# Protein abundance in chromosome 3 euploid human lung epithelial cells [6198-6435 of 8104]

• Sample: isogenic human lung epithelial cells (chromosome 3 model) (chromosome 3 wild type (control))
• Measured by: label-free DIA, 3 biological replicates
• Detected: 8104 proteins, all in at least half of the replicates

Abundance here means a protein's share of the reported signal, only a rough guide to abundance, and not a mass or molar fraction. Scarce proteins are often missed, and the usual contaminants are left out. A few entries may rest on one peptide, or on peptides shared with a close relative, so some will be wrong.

| Symbol | Protein id | Description | Abundance (ppm) |
| --- | --- | --- | --- |
| COX15 | Q7KZN9 | Heme A synthase COX15 | 8.8 |
| GK | P32189 | Glycerol kinase | 8.8 |
| ACBD5 | Q5T8D3 | Acyl-CoA-binding domain-containing protein 5 | 8.8 |
| INO80B | Q9C086 | INO80 complex subunit B | 8.8 |
| DRAM2 | Q6UX65 | DNA damage-regulated autophagy modulator protein 2 | 8.8 |
| KIF13A | Q9H1H9 | Kinesin-like protein KIF13A | 8.7 |
| ST14 | Q9Y5Y6 | Suppressor of tumorigenicity 14 protein | 8.7 |
| SASH1 | O94885 | SAM and SH3 domain-containing protein 1 | 8.7 |
| MAP1LC3A | Q9H492 | Microtubule-associated protein 1 light chain 3 alpha | 8.7 |
| DPP7 | Q9UHL4 | Dipeptidyl peptidase 2 | 8.7 |
| AGMAT | Q9BSE5 | Guanidino acid hydrolase, mitochondrial | 8.7 |
| MYH14 | Q7Z406 | Myosin-14 | 8.7 |
| FBXO3 | Q9UK99 | F-box only protein 3 | 8.7 |
| TRIM27 | P14373 | Zinc finger protein RFP | 8.7 |
| ODC1 | P11926 | Ornithine decarboxylase | 8.7 |
| CDC25C | P30307 | M-phase inducer phosphatase 3 | 8.7 |
| LIN9 | Q5TKA1 | Protein lin-9 homolog | 8.7 |
| CENPS | Q8N2Z9 | Centromere protein S | 8.7 |
| BLTP3A | Q6BDS2 | Bridge-like lipid transfer protein family member 3A | 8.7 |
| FBXL12 | Q9NXK8 | F-box/LRR-repeat protein 12 | 8.7 |
| RHOB | P62745 | Rho-related GTP-binding protein RhoB | 8.7 |
| ATRX | P46100 | Transcriptional regulator ATRX | 8.6 |
| HPS3 | Q969F9 | BLOC-2 complex member HPS3 | 8.6 |
| ARMCX3 | Q9UH62 | Armadillo repeat-containing X-linked protein 3 | 8.6 |
| F8A1 | P23610 | 40-kDa huntingtin-associated protein | 8.6 |
| BSCL2 | Q96G97 | Seipin | 8.6 |
| HMGCR | P04035 | 3-hydroxy-3-methylglutaryl-coenzyme A reductase | 8.6 |
| IBTK | Q9P2D0 | Inhibitor of Bruton tyrosine kinase | 8.6 |
| PRPF18 | Q99633 | Pre-mRNA-splicing factor 18 | 8.6 |
| PTPN3 | P26045 | Tyrosine-protein phosphatase non-receptor type 3 | 8.6 |
| DPYSL3 | Q14195 | Dihydropyrimidinase-related protein 3 | 8.6 |
| PDSS2 | Q86YH6 | All trans-polyprenyl-diphosphate synthase PDSS2 | 8.6 |
| FANCA | O15360 | Fanconi anemia group A protein | 8.6 |
| POLR1H | Q9P1U0 | DNA-directed RNA polymerase I subunit RPA12 | 8.6 |
| FAM241A | Q8N8J7 | Uncharacterized protein FAM241A | 8.6 |
| L1RE1 | Q9UN81 | LINE-1 retrotransposable element ORF1 protein | 8.6 |
| ZNF462 | Q96JM2 | Zinc finger protein 462 | 8.6 |
| NOTCH2 | Q04721 | Neurogenic locus notch homolog protein 2 | 8.6 |
| PWWP2A | Q96N64 | PWWP domain-containing protein 2A | 8.6 |
| RSBN1L | Q6PCB5 | Lysine-specific demethylase RSBN1L | 8.6 |
| KLF4 | O43474 | Krueppel-like factor 4 | 8.6 |
| RIC8B | Q9NVN3 | Chaperone Ric-8B | 8.6 |
| ORAI1 | Q96D31 | Calcium release-activated calcium channel protein 1 | 8.6 |
| SMG6 | Q86US8 | Telomerase-binding protein EST1A | 8.5 |
| ING5 | Q8WYH8 | Inhibitor of growth protein 5 | 8.5 |
| ADAT2 | Q7Z6V5 | tRNA-specific adenosine deaminase 2 | 8.5 |
| CRCP | O75575 | DNA-directed RNA polymerase III subunit RPC9 | 8.5 |
| BIRC2 | Q13490 | Baculoviral IAP repeat-containing protein 2 | 8.5 |
| TANK | Q92844 | TRAF family member-associated NF-kappa-B activator | 8.5 |
| ANKMY2 | Q8IV38 | Ankyrin repeat and MYND domain-containing protein 2 | 8.5 |
| SAV1 | Q9H4B6 | Protein salvador homolog 1 | 8.5 |
| PLCG2 | P16885 | 1-phosphatidylinositol 4,5-bisphosphate phosphodiesterase gamma-2 | 8.5 |
| PRMT6 | Q96LA8 | Protein arginine N-methyltransferase 6 | 8.5 |
| NFRKB | Q6P4R8 | Nuclear factor related to kappa-B-binding protein | 8.5 |
| SMIM12 | Q96EX1 | Small integral membrane protein 12 | 8.5 |
| PLD1 | Q13393 | Phospholipase D1 | 8.5 |
| STRIP2 | Q9ULQ0 | Striatin-interacting protein 2 | 8.5 |
| PI3 | P19957 | Elafin | 8.5 |
| ARL13B | Q3SXY8 | ADP-ribosylation factor-like protein 13B | 8.5 |
| RABEP1 | Q15276 | Rab GTPase-binding effector protein 1 | 8.5 |
| PNPLA2 | Q96AD5 | Patatin-like phospholipase domain-containing protein 2 | 8.5 |
| VPS54 | Q9P1Q0 | Vacuolar protein sorting-associated protein 54 | 8.5 |
| PTPN9 | P43378 | Tyrosine-protein phosphatase non-receptor type 9 | 8.5 |
| TTC33 | Q6PID6 | Tetratricopeptide repeat protein 33 | 8.5 |
| TRIM24 | O15164 | Transcription intermediary factor 1-alpha | 8.4 |
| EFCAB14 | O75071 | EF-hand calcium-binding domain-containing protein 14 | 8.4 |
| TAF5 | Q15542 | Transcription initiation factor TFIID subunit 5 | 8.4 |
| PEX26 | Q7Z412 | Peroxisome assembly protein 26 | 8.4 |
| NFKBIE | O00221 | NF-kappa-B inhibitor epsilon | 8.4 |
| PRR14L | Q5THK1 | Protein PRR14L | 8.4 |
| PRXL2B | Q8TBF2 | Prostamide/prostaglandin F synthase | 8.4 |
| MEF2D | Q14814 | Myocyte-specific enhancer factor 2D | 8.4 |
| DCAF5 | Q96JK2 | DDB1- and CUL4-associated factor 5 | 8.4 |
| C9orf72 | Q96LT7 | Guanine nucleotide exchange factor C9orf72 | 8.4 |
| TMEM129 | A0AVI4 | E3 ubiquitin-protein ligase TM129 | 8.4 |
| NR2F6 | P10588 | Nuclear receptor subfamily 2 group F member 6 | 8.4 |
| ARHGEF17 | Q96PE2 | Rho guanine nucleotide exchange factor 17 | 8.4 |
| RBKS | Q9H477 | Ribokinase | 8.4 |
| RAI1 | Q7Z5J4 | Retinoic acid-induced protein 1 | 8.4 |
| C16orf87 | Q6PH81 | UPF0547 protein C16orf87 | 8.4 |
| KIF18B | Q86Y91 | Kinesin-like protein KIF18B | 8.3 |
| DOCK5 | Q9H7D0 | Dedicator of cytokinesis protein 5 | 8.3 |
| KDM4A | O75164 | Lysine-specific demethylase 4A | 8.3 |
| CAMK4 | Q16566 | Calcium/calmodulin-dependent protein kinase type IV | 8.3 |
| PIGL | Q9Y2B2 | N-acetylglucosaminyl-phosphatidylinositol de-N-acetylase | 8.3 |
| CENPC | Q03188 | Centromere protein C | 8.3 |
| ACTR8 | Q9H981 | Actin-related protein 8 | 8.3 |
| PLA2G4A | P47712 | Cytosolic phospholipase A2 | 8.3 |
| RPS6KB2 | Q9UBS0 | Ribosomal protein S6 kinase beta-2 | 8.3 |
| TTC28 | Q96AY4 | Tetratricopeptide repeat protein 28 | 8.3 |
| GRK6 | P43250 | G protein-coupled receptor kinase 6 | 8.3 |
| AGPAT3 | Q9NRZ7 | 1-acyl-sn-glycerol-3-phosphate acyltransferase gamma | 8.3 |
| PTEN | P60484 | Phosphatidylinositol 3,4,5-trisphosphate 3-phosphatase and dual-specificity protein phosphatase PTEN | 8.3 |
| LGALS8 | O00214 | Galectin-8 | 8.3 |
| RAD17 | O75943 | Cell cycle checkpoint protein RAD17 | 8.2 |
| AIF1L | Q9BQI0 | Allograft inflammatory factor 1-like | 8.2 |
| TMEM164 | Q5U3C3 | Transmembrane protein 164 | 8.2 |
| TCEAL1 | Q15170 | Transcription elongation factor A protein-like 1 | 8.2 |
| OSBPL1A | Q9BXW6 | Oxysterol-binding protein-related protein 1 | 8.2 |
| C6orf136 | Q5SQH8 | Uncharacterized protein C6orf136 | 8.2 |
| KHDRBS3 | O75525 | KH domain-containing, RNA-binding, signal transduction-associated protein 3 | 8.2 |
| ZNF511 | Q8NB15 | Zinc finger protein 511 | 8.2 |
| PTCD2 | Q8WV60 | Pentatricopeptide repeat-containing protein 2, mitochondrial | 8.2 |
| ZFYVE1 | Q9HBF4 | Zinc finger FYVE domain-containing protein 1 | 8.2 |
| CRBN | Q96SW2 | Protein cereblon | 8.2 |
| TMEM106C | Q9BVX2 | Transmembrane protein 106C | 8.2 |
| MFAP3 | P55082 | Microfibril-associated glycoprotein 3 | 8.2 |
| UNC119 | Q13432 | Protein unc-119 homolog A | 8.2 |
| KDM6A | O15550 | Lysine-specific demethylase 6A | 8.2 |
| B4GALT7 | Q9UBV7 | Beta-1,4-galactosyltransferase 7 | 8.2 |
| ABHD5 | Q8WTS1 | 1-acylglycerol-3-phosphate O-acyltransferase ABHD5 | 8.2 |
| ARHGAP21 | Q5T5U3 | Rho GTPase-activating protein 21 | 8.2 |
| TCAF2 | A6NFQ2 | TRPM8 channel-associated factor 2 | 8.2 |
| IFT70B | Q8N4P2 | Intraflagellar transport protein 70B | 8.1 |
| SCNN1A | P37088 | Epithelial sodium channel subunit alpha | 8.1 |
| NDUFC1 | O43677 | NADH dehydrogenase [ubiquinone] 1 subunit C1, mitochondrial | 8.1 |
| VPS41 | P49754 | Vacuolar protein sorting-associated protein 41 homolog | 8.1 |
| MID1 | O15344 | E3 ubiquitin-protein ligase Midline-1 | 8.1 |
| SEPTIN6 | Q14141 | Septin-6 | 8.1 |
| PLEKHA7 | Q6IQ23 | Pleckstrin homology domain-containing family A member 7 | 8.1 |
| ZNF280C | Q8ND82 | Zinc finger protein 280C | 8.1 |
| SYN3 | O14994 | Synapsin-3 | 8.1 |
| TMEM256 | Q8N2U0 | Transmembrane protein 256 | 8.1 |
| ZNF652 | Q9Y2D9 | Zinc finger protein 652 | 8.1 |
| ACYP2 | P14621 | Acylphosphatase-2 | 8.1 |
| CCNY | Q8ND76 | Cyclin-Y | 8.1 |
| GLMP | Q8WWB7 | Glycosylated lysosomal membrane protein | 8.1 |
| MED31 | Q9Y3C7 | Mediator of RNA polymerase II transcription subunit 31 | 8.1 |
| ABR | Q12979 | Active breakpoint cluster region-related protein | 8.1 |
| C9orf50 | Q5SZB4 | Uncharacterized protein C9orf50 | 8.1 |
| DYNC2I2 | Q96EX3 | Cytoplasmic dynein 2 intermediate chain 2 | 8.1 |
| FIRRM | Q9NSG2 | FIGNL1-interacting regulator of recombination and mitosis | 8.1 |
| PPP3CB | P16298 | Serine/threonine-protein phosphatase 2B catalytic subunit beta isoform | 8.1 |
| HGSNAT | Q68CP4 | Heparan-alpha-glucosaminide N-acetyltransferase | 8.1 |
| ANAPC15 | P60006 | Anaphase-promoting complex subunit 15 | 8.1 |
| PLPP1 | O14494 | Phospholipid phosphatase 1 | 8.1 |
| DCAF11 | Q8TEB1 | DDB1- and CUL4-associated factor 11 | 8 |
| RNF220 | Q5VTB9 | E3 ubiquitin-protein ligase RNF220 | 8 |
| VDR | P11473 | Vitamin D3 receptor | 8 |
| CNEP1R1 | Q8N9A8 | Nuclear envelope phosphatase-regulatory subunit 1 | 8 |
| PRMT7 | Q9NVM4 | Protein arginine N-methyltransferase 7 | 8 |
| WDR83 | Q9BRX9 | WD repeat domain-containing protein 83 | 8 |
| CLSPN | Q9HAW4 | Claspin | 8 |
| RPUSD4 | Q96CM3 | Pseudouridylate synthase RPUSD4, mitochondrial | 8 |
| EDEM3 | Q9BZQ6 | ER degradation-enhancing alpha-mannosidase-like protein 3 | 8 |
| DNAJC5 | Q9H3Z4 | DnaJ homolog subfamily C member 5 | 8 |
| TRIM3 | O75382 | Tripartite motif-containing protein 3 | 8 |
| FER | P16591 | Tyrosine-protein kinase Fer | 8 |
| FBRS | Q9HAH7 | Probable fibrosin-1 | 8 |
| TRIM14 | Q14142 | Tripartite motif-containing protein 14 | 8 |
| FAM89A | Q96GI7 | Protein FAM89A | 8 |
| RALGAPA2 | Q2PPJ7 | Ral GTPase-activating protein subunit alpha-2 | 8 |
| MANSC1 | Q9H8J5 | MANSC domain-containing protein 1 | 8 |
| FAM76A | Q8TAV0 | Protein FAM76A | 8 |
| BCL11B | Q9C0K0 | B-cell lymphoma/leukemia 11B | 8 |
| PTGR3 | Q8N4Q0 | Prostaglandin reductase 3 | 8 |
| ARHGEF6 | Q15052 | Rho guanine nucleotide exchange factor 6 | 8 |
| RNASEH1 | O60930 | Ribonuclease H1 | 8 |
| ATG2B | Q96BY7 | Autophagy-related protein 2 homolog B | 8 |
| PLSCR3 | Q9NRY6 | Phospholipid scramblase 3 | 8 |
| NUPR1 | O60356 | Nuclear protein 1 | 8 |
| CADM4 | Q8NFZ8 | Cell adhesion molecule 4 | 8 |
| PLD2 | O14939 | Phospholipase D2 | 7.9 |
| ZDHHC6 | Q9H6R6 | Palmitoyltransferase ZDHHC6 | 7.9 |
| MEIS2 | O14770 | Homeobox protein Meis2 | 7.9 |
| ZNF574 | Q6ZN55 | Zinc finger protein 574 | 7.9 |
| CXorf38 | Q8TB03 | Uncharacterized protein CXorf38 | 7.9 |
| SP2 | Q02086 | Transcription factor Sp2 | 7.9 |
| BLOC1S4 | Q9NUP1 | Biogenesis of lysosome-related organelles complex 1 subunit 4 | 7.9 |
| IFT20 | Q8IY31 | Intraflagellar transport protein 20 homolog | 7.9 |
| TMEM167B | Q9NRX6 | Protein kish-B | 7.9 |
| GAMT | Q14353 | Guanidinoacetate N-methyltransferase | 7.9 |
| FRA10AC1 | Q70Z53 | Protein FRA10AC1 | 7.9 |
| HINT3 | Q9NQE9 | Adenosine 5'-monophosphoramidase HINT3 | 7.9 |
| C2orf69 | Q8N8R5 | Mitochondrial protein C2orf69 | 7.9 |
| RERE | Q9P2R6 | Arginine-glutamic acid dipeptide repeats protein | 7.9 |
| TOR2A | Q5JU69 | Torsin-2A | 7.9 |
| ELOVL7 | A1L3X0 | Very long chain fatty acid elongase 7 | 7.9 |
| SAYSD1 | Q9NPB0 | SAYSvFN domain-containing protein 1 | 7.9 |
| CMTM4 | Q8IZR5 | CKLF-like MARVEL transmembrane domain-containing protein 4 | 7.9 |
| CDK11A | Q9UQ88 | Cyclin-dependent kinase 11A | 7.9 |
| BMP2K | Q9NSY1 | BMP-2-inducible protein kinase | 7.8 |
| TRIM44 | Q96DX7 | Tripartite motif-containing protein 44 | 7.8 |
| ENGASE | Q8NFI3 | Cytosolic endo-beta-N-acetylglucosaminidase | 7.8 |
| C15orf39 | Q6ZRI6 | Uncharacterized protein C15orf39 | 7.8 |
| CASP9 | P55211 | Caspase-9 | 7.8 |
| MAST4 | O15021 | Microtubule-associated serine/threonine-protein kinase 4 | 7.8 |
| PER1 | O15534 | Period circadian protein homolog 1 | 7.8 |
| SLC35D1 | Q9NTN3 | Nucleotide sugar transporter SLC35D1 | 7.8 |
| PAXIP1 | Q6ZW49 | PAX-interacting protein 1 | 7.8 |
| OFD1 | O75665 | Centriole and centriolar satellite protein OFD1 | 7.8 |
| AMMECR1L | Q6DCA0 | AMMECR1-like protein | 7.8 |
| SCML2 | Q9UQR0 | Sex comb on midleg-like protein 2 | 7.8 |
| NBEAL2 | Q6ZNJ1 | Neurobeachin-like protein 2 | 7.8 |
| CREBBP | Q92793 | CREB-binding protein | 7.8 |
| WASHC2A | Q641Q2 | WASH complex subunit 2A | 7.8 |
| SLC17A5 | Q9NRA2 | Sialin | 7.8 |
| RMDN2 | Q96LZ7 | Regulator of microtubule dynamics protein 2 | 7.8 |
| NGFR | P08138 | Tumor necrosis factor receptor superfamily member 16 | 7.7 |
| ECT2 | Q9H8V3 | Protein ECT2 | 7.7 |
| ZNF579 | Q8NAF0 | Zinc finger protein 579 | 7.7 |
| CLK2 | P49760 | Dual specificity protein kinase CLK2 | 7.7 |
| PDCD7 | Q8N8D1 | Programmed cell death protein 7 | 7.7 |
| SCAND1 | P57086 | SCAN domain-containing protein 1 | 7.7 |
| CDAN1 | Q8IWY9 | Codanin-1 | 7.7 |
| PMS1 | P54277 | PMS1 protein homolog 1 | 7.7 |
| KIF7 | Q2M1P5 | Kinesin-like protein KIF7 | 7.7 |
| ARHGEF4 | Q9NR80 | Rho guanine nucleotide exchange factor 4 | 7.7 |
| GORASP1 | Q9BQQ3 | Golgi reassembly-stacking protein 1 | 7.7 |
| PGM2L1 | Q6PCE3 | Glucose 1,6-bisphosphate synthase | 7.7 |
| ING3 | Q9NXR8 | Inhibitor of growth protein 3 | 7.7 |
| PTPN14 | Q15678 | Tyrosine-protein phosphatase non-receptor type 14 | 7.7 |
| TENT2 | Q6PIY7 | Poly(A) RNA polymerase GLD2 | 7.7 |
| SLC9A6 | Q92581 | Sodium/hydrogen exchanger 6 | 7.7 |
| ACD | Q96AP0 | Adrenocortical dysplasia protein homolog | 7.7 |
| TDG | Q13569 | G/T mismatch-specific thymine DNA glycosylase | 7.7 |
| JOSD2 | Q8TAC2 | Josephin-2 | 7.7 |
| SMYD3 | Q9H7B4 | Histone-lysine N-methyltransferase SMYD3 | 7.7 |
| AGAP1 | Q9UPQ3 | Arf-GAP with GTPase, ANK repeat and PH domain-containing protein 1 | 7.7 |
| NCBP2AS2 | Q69YL0 | Protein NCBP2AS2 | 7.6 |
| IGSF8 | Q969P0 | Immunoglobulin superfamily member 8 | 7.6 |
| EEF1AKMT2 | Q5JPI9 | EEF1A lysine methyltransferase 2 | 7.6 |
| MANBAL | Q9NQG1 | Protein MANBAL | 7.6 |
| SLC2A4RG | Q9NR83 | SLC2A4 regulator | 7.6 |
| ATP2C1 | P98194 | Calcium-transporting ATPase type 2C member 1 | 7.6 |
| TMEM63A | O94886 | Mechanosensitive cation channel TMEM63A | 7.6 |
| TANGO6 | Q9C0B7 | Transport and Golgi organization protein 6 homolog | 7.6 |
| PRKCZ | Q05513 | Protein kinase C zeta type | 7.6 |
| PRSS8 | Q16651 | Prostasin | 7.6 |
| BRCA1 | P38398 | Breast cancer type 1 susceptibility protein | 7.6 |
| SPINDOC | Q9BUA3 | Spindlin interactor and repressor of chromatin-binding protein | 7.6 |
| PIK3R2 | O00459 | Phosphatidylinositol 3-kinase regulatory subunit beta | 7.6 |
| DCP2 | Q8IU60 | m7GpppN-mRNA hydrolase | 7.6 |
| DCBLD1 | Q8N8Z6 | Discoidin, CUB and LCCL domain-containing protein 1 | 7.6 |
| BRAF | P15056 | Serine/threonine-protein kinase B-raf | 7.6 |
| RC3H1 | Q5TC82 | Roquin-1 | 7.6 |
| TCTN3 | Q6NUS6 | Tectonic-3 | 7.6 |
| CYP4X1 | Q8N118 | Cytochrome P450 4X1 | 7.6 |